Blood plasma proteome of farmed rainbow trout (Oncorhynchus mykiss) during a Vibrio anguillarum outbreak (rows 1–154 of 309)

Blood plasma was collected from rainbow trout on a fish farm during a natural outbreak of vibriosis, a haemorrhagic septicaemia caused by the Gram-negative bacterium Vibrio anguillarum. The fish spanned severe, moderate and asymptomatic courses of infection, and all of them are combined here. Plasma was separated from whole blood by centrifugation and analysed by label-free shotgun mass spectrometry against the trout protein database.

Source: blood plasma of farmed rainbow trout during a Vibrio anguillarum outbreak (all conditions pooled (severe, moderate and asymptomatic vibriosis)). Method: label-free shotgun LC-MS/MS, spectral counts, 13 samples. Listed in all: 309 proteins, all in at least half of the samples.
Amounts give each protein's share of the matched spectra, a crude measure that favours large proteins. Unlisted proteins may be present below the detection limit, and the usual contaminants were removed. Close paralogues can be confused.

| rank | gene | description | amount (ppm) | detected in |
| --- | --- | --- | --- | --- |
| 1 | GSONMT00028984001 | Serotransferrin | 110000 | 13/13 |
| 2 | GSONMT00022557001 | Complement C3 | 41000 | 13/13 |
| 3 | GSONMT00045609001 | Hemopexin | 39000 | 13/13 |
| 4 | GSONMT00009488001 | Globin domain-containing protein | 30000 | 13/13 |
| 5 | GSONMT00047322001 | Anaphylatoxin-like domain-containing protein | 25000 | 13/13 |
| 6 | GSONMT00078608001 | Apolipoprotein A-I | 22000 | 13/13 |
| 7 | GSONMT00063041001 | Complement component C9 | 21000 | 13/13 |
| 8 | GSONMT00017102001 | Apolipoprotein A-II | 19000 | 13/13 |
| 9 | GSONMT00020946001 | Complement C3 | 18000 | 13/13 |
| 10 | GSONMT00031647001 | Alpha-2-macroglobulin-like | 17000 | 13/13 |
| 11 | GSONMT00027840001 | C3/C5 convertase | 17000 | 13/13 |
| 12 | GSONMT00022832001 | Cystatin fetuin-B-type domain-containing protein | 15000 | 13/13 |
| 13 | GSONMT00058133001 | GLOBIN domain-containing protein | 15000 | 13/13 |
| 14 | GSONMT00077640001 | Complement C3/4/5 macroglobulin domain-containing protein | 14000 | 13/13 |
| 15 | GSONMT00062425001 | Cystatin fetuin-A-type domain-containing protein | 14000 | 13/13 |
| 16 | GSONMT00059433001 | Anaphylatoxin-like domain-containing protein | 13000 | 13/13 |
| 17 | GSONMT00001821001 | Albumin domain-containing protein | 12000 | 13/13 |
| 18 | GSONMT00015050001 | Sushi domain-containing protein | 10000 | 13/13 |
| 19 | GSONMT00012332001 | Uncharacterized protein | 10000 | 13/13 |
| 20 | GSONMT00068102001 | Vitellogenin domain-containing protein | 9900 | 12/13 |
| 21 | GSONMT00064112001 | Prothrombin | 9700 | 13/13 |
| 22 | antiprot1 | Alpha-1-antiproteinase-like protein | 9600 | 13/13 |
| 23 | GSONMT00028285001 | Cystatin kininogen-type domain-containing protein | 9300 | 13/13 |
| 24 | GSONMT00068099001 | Vitellogenin domain-containing protein | 9200 | 13/13 |
| 25 | GSONMT00071754001 | Activation peptide | 9200 | 13/13 |
| 26 | GSONMT00077638001 | Anaphylatoxin-like domain-containing protein | 9100 | 13/13 |
| 27 | GSONMT00068278001 | Apolipoprotein C-II | 8400 | 13/13 |
| 28 | GSONMT00082016001 | Uncharacterized protein | 8000 | 13/13 |
| 29 | GSONMT00069777001 | Angiotensin 1-10 | 7800 | 13/13 |
| 30 | GSONMT00067246001 | Complement component C6 | 7700 | 13/13 |
| 31 | GSONMT00061487001 | NTR domain-containing protein | 7700 | 13/13 |
| 32 | GSONMT00000420001 | Cystein proteinase inhibitor protein salarin | 7100 | 13/13 |
| 33 | GSONMT00011806001 | Apolipoprotein A-IV | 7100 | 13/13 |
| 34 | GSONMT00038203001 | Hemopexin | 6900 | 13/13 |
| 35 | GSONMT00058401001 | Secreted protein | 6900 | 13/13 |
| 36 | CBLNL | Precerebellin-like protein | 6200 | 13/13 |
| 37 | GSONMT00008805001 | Alpha-globin I | 6200 | 13/13 |
| 38 | GSONMT00051280001 | Sex hormone-binding globulin | 5800 | 13/13 |
| 39 | GSONMT00044219001 | Complement component 8 subunit beta | 5700 | 13/13 |
| 40 | GSONMT00061512001 | B30.2/SPRY domain-containing protein | 5400 | 13/13 |
| 41 | GSONMT00031281001 | Fibronectin type-III domain-containing protein | 5300 | 13/13 |
| 42 | GSONMT00061490001 | Anaphylatoxin-like domain-containing protein | 5000 | 13/13 |
| 43 | GSONMT00047915001 | Peptidase S1 domain-containing protein | 4900 | 12/13 |
| 44 | GSONMT00059022001 | Inter-alpha-trypsin inhibitor heavy chain H3 | 4900 | 13/13 |
| 45 | GSONMT00023806001 | C-type lectin domain-containing protein | 4900 | 13/13 |
| 46 | GSONMT00050956001 | C-type lectin domain-containing protein | 4800 | 13/13 |
| 47 | GSONMT00058134001 | Globin domain-containing protein | 4700 | 13/13 |
| 48 | GSONMT00058994001 | Fibrinogen C-terminal domain-containing protein | 4600 | 11/13 |
| 49 | GSONMT00051732001 | Apolipoprotein A-IV | 4600 | 13/13 |
| 50 | GSONMT00018287001 | Lumican | 4500 | 13/13 |
| 51 | GSONMT00003189001 | VIT domain-containing protein | 4500 | 13/13 |
| 52 | GSONMT00025454001 | Anaphylatoxin-like domain-containing protein | 4400 | 13/13 |
| 53 | GSONMT00052017001 | Apolipoprotein M | 4400 | 13/13 |
| 54 | GSONMT00050264001 | trypsin | 4300 | 13/13 |
| 55 | GSONMT00068100001 | DUF1943 domain-containing protein | 4300 | 13/13 |
| 56 | GSONMT00069475001 | Pentraxin (PTX) domain-containing protein | 4200 | 13/13 |
| 57 | GSONMT00007930001 | Apolipoprotein C-I | 4100 | 13/13 |
| 58 | GSONMT00009584001 | Apolipoprotein A-IV | 4000 | 12/13 |
| 59 | GSONMT00068494001 | Carboxylic ester hydrolase | 4000 | 13/13 |
| 60 | GSONMT00015052001 | Sushi domain-containing protein | 3900 | 13/13 |
| 61 | GSONMT00030399001 | Peptidase S1 domain-containing protein | 3800 | 12/13 |
| 62 | GSONMT00060729001 | A2M_recep domain-containing protein | 3800 | 13/13 |
| 63 | GSONMT00008810001 | GLOBIN domain-containing protein | 3700 | 13/13 |
| 64 | GSONMT00031633001 | Peptidase S1 domain-containing protein | 3700 | 13/13 |
| 65 | GSONMT00070431001 | Apolipoprotein H | 3700 | 13/13 |
| 66 | GSONMT00023854001 | Inter-alpha-trypsin inhibitor heavy chain 2 | 3700 | 13/13 |
| 67 | GSONMT00003188001 | VWFA domain-containing protein | 3600 | 13/13 |
| 68 | GSONMT00029379001 | Integrin beta | 3600 | 13/13 |
| 69 | GSONMT00051656001 | MACPF domain-containing protein | 3500 | 13/13 |
| 70 | GSONMT00069191001 | C3/C5 convertase | 3500 | 13/13 |
| 71 | GSONMT00022242001 | Apolipoprotein A-II | 3500 | 13/13 |
| 72 | GSONMT00047190001 | A2M_N_2 domain-containing protein | 3300 | 13/13 |
| 73 | GSONMT00072225001 | Chromosome 6 open reading frame 58 | 3200 | 13/13 |
| 74 | GSONMT00031536001 | SERPIN domain-containing protein | 3200 | 13/13 |
| 75 | GSONMT00000536001 | Uncharacterized protein | 3200 | 13/13 |
| 76 | GSONMT00038222001 | A2M_recep domain-containing protein | 3200 | 13/13 |
| 77 | GSONMT00011511001 | Sushi domain-containing protein | 3100 | 13/13 |
| 78 | GSONMT00031687001 | A2M_N_2 domain-containing protein | 3100 | 13/13 |
| 79 | HBB1 | Hemoglobin subunit beta-1 | 3100 | 13/13 |
| 80 | GSONMT00077461001 | Peptidoglycan recognition protein 6 | 2900 | 13/13 |
| 81 | GSONMT00007962001 | Chitinase | 2800 | 13/13 |
| 82 | GSONMT00051190001 | Plastocyanin-like domain-containing protein | 2800 | 13/13 |
| 83 | GSONMT00011808001 | Apolipoprotein A-IV | 2700 | 13/13 |
| 84 | GSONMT00051192001 | Plastocyanin-like domain-containing protein | 2700 | 13/13 |
| 85 | GSONMT00027096001 | Vitamin K-dependent protein C | 2600 | 13/13 |
| 86 | GSONMT00036908001 | Uncharacterized protein | 2600 | 13/13 |
| 87 | GSONMT00004195001 | Complement component C7 | 2600 | 13/13 |
| 88 | GSONMT00039285001 | Ig-like domain-containing protein | 2600 | 13/13 |
| 89 | GSONMT00080766001 | Prothrombin | 2500 | 13/13 |
| 90 | GSONMT00064251001 | Apolipoprotein E | 2500 | 11/13 |
| 91 | LOC110497758 | ACTC protein | 2400 | 13/13 |
| 92 | GSONMT00069049001 | Plasmin | 2400 | 13/13 |
| 93 | GSONMT00054695001 | SUEL-type lectin domain-containing protein | 2300 | 13/13 |
| 94 | GSONMT00049516001 | Ig-like domain-containing protein | 2300 | 13/13 |
| 95 | GSONMT00009493001 | GLOBIN domain-containing protein | 2300 | 13/13 |
| 96 | GSONMT00077637001 | A2M_recep domain-containing protein | 2200 | 13/13 |
| 97 | GSONMT00025273001 | Ceruloplasmin | 2200 | 13/13 |
| 98 | GSONMT00031002001 | Macroglobulin domain-containing protein | 2200 | 13/13 |
| 99 | GSONMT00019767001 | Uncharacterized protein | 2200 | 13/13 |
| 100 | GSONMT00043518001 | Ig-like domain-containing protein | 2100 | 13/13 |
| 101 | GSONMT00068091001 | LRRCT domain-containing protein | 2100 | 13/13 |
| 102 | GSONMT00016463001 | Alpha-2-macroglobulin bait region domain-containing protein | 2100 | 13/13 |
| 103 | GSONMT00057236001 | Lipocln_cytosolic_FA-bd_dom domain-containing protein | 2100 | 13/13 |
| 104 | GSONMT00056261001 | Uncharacterized protein | 2100 | 13/13 |
| 105 | GSONMT00009383001 | Apolipoprotein M | 2100 | 13/13 |
| 106 | GSONMT00013866001 | Alpha-1-microglobulin | 2100 | 13/13 |
| 107 | GSONMT00079029001 | Fructose-bisphosphate aldolase | 2000 | 11/13 |
| 108 | GSONMT00063097001 | Ig-like domain-containing protein | 1900 | 13/13 |
| 109 | GSONMT00012667001 | SERPIN domain-containing protein | 1900 | 13/13 |
| 110 | GSONMT00027813001 | Apolipoprotein H | 1900 | 13/13 |
| 111 | GSONMT00066783001 | Chromosome 6 open reading frame 58 | 1800 | 13/13 |
| 112 | GSONMT00033138001 | Sushi domain-containing protein | 1800 | 13/13 |
| 113 | GSONMT00021275001 | Uncharacterized protein | 1800 | 13/13 |
| 114 | GSONMT00060730001 | Anaphylatoxin-like domain-containing protein | 1800 | 13/13 |
| 115 | GSONMT00015842001 | Ig-like domain-containing protein | 1800 | 13/13 |
| 116 | GSONMT00061635001 | SERPIN domain-containing protein | 1700 | 13/13 |
| 117 | GSONMT00061492001 | Peptidase S1 domain-containing protein | 1700 | 13/13 |
| 118 | GSONMT00073805001 | Ig-like domain-containing protein | 1700 | 13/13 |
| 119 | GSONMT00079573001 | Nucleoside diphosphate kinase | 1700 | 13/13 |
| 120 | GSONMT00027814001 | Apolipoprotein H | 1700 | 13/13 |
| 121 | GSONMT00023424001 | Vanin_C domain-containing protein | 1700 | 13/13 |
| 122 | GSONMT00053437001 | SERPIN domain-containing protein | 1700 | 13/13 |
| 123 | GSONMT00027821001 | Christmas factor | 1600 | 13/13 |
| 124 | GSONMT00046561001 | 2-phospho-D-glycerate hydro-lyase | 1600 | 13/13 |
| 125 | GSONMT00058939001 | Apolipoprotein M | 1600 | 13/13 |
| 126 | GSONMT00031282001 | Fibronectin type-I domain-containing protein | 1600 | 13/13 |
| 127 | GSONMT00043138001 | Uncharacterized protein | 1600 | 13/13 |
| 128 | GSONMT00052000001 | Type-4 ice-structuring protein LS-12-like | 1600 | 13/13 |
| 129 | GSONMT00019921001 | BPTI/Kunitz inhibitor domain-containing protein | 1500 | 13/13 |
| 130 | GSONMT00024746001 | Peptidase M23 domain-containing protein | 1500 | 11/13 |
| 131 | GSONMT00082017001 | Macroglobulin domain-containing protein | 1500 | 13/13 |
| 132 | GSONMT00052544001 | Zona pellucida sperm-binding protein 3 | 1500 | 10/13 |
| 133 | GSONMT00003823001 | Uncharacterized protein | 1500 | 13/13 |
| 134 | GSONMT00020964001 | SMB domain-containing protein | 1500 | 13/13 |
| 135 | GSONMT00077589001 | Creatine kinase | 1500 | 7/13 |
| 136 | GSONMT00031645001 | Alpha-macroglobulin-like TED domain-containing protein | 1500 | 13/13 |
| 137 | GSONMT00036813001 | F5/8 type C domain-containing protein | 1400 | 13/13 |
| 138 | GSONMT00031648001 | MG3 domain-containing protein | 1400 | 12/13 |
| 139 | GSONMT00021172001 | Lumican | 1300 | 13/13 |
| 140 | GSONMT00003094001 | Apolipoprotein C-II | 1300 | 13/13 |
| 141 | GSONMT00033738001 | Uncharacterized protein | 1300 | 13/13 |
| 142 | GSONMT00077680001 | Triosephosphate isomerase | 1300 | 13/13 |
| 143 | GSONMT00016593001 | GLOBIN domain-containing protein | 1300 | 9/13 |
| 144 | GSONMT00063974001 | Olfactomedin-like domain-containing protein | 1300 | 13/13 |
| 145 | GSONMT00026742001 | Fibronectin type-I domain-containing protein | 1200 | 13/13 |
| 146 | GSONMT00071723001 | Clusterin | 1200 | 12/13 |
| 147 | GSONMT00025807001 | Alpha-macroglobulin receptor-binding domain-containing protein | 1200 | 13/13 |
| 148 | GSONMT00060072001 | Serpin domain-containing protein | 1100 | 13/13 |
| 149 | GSONMT00057219001 | CD59 glycoprotein-like | 1100 | 13/13 |
| 150 | GSONMT00017464001 | Cadherin domain-containing protein | 1100 | 10/13 |
| 151 | GSONMT00080021001 | Olfactomedin-like domain-containing protein | 1100 | 13/13 |
| 152 | GSONMT00024072001 | Glyceraldehyde-3-phosphate dehydrogenase | 1100 | 12/13 |
| 153 | APOC-Ib | Apolipoprotein C Ib | 1100 | 13/13 |
| 154 | GSONMT00056892001 | Sushi domain-containing protein | 1100 | 13/13 |

Serotransferrin heads the list, followed by complement C3 and several related complement and anaphylatoxin-domain proteins, hemopexin, apolipoproteins A-I and A-II and an alpha-2-macroglobulin-like protease inhibitor, a mix typical of teleost plasma. Globins rank high, which points to some red-cell lysis or carry-over during plasma preparation, a common issue in fish blood. Vitellogenin-domain proteins are also detected, which may indicate maturing females among the fish. Values are each protein's share of the total spectral counts, not absolute amounts.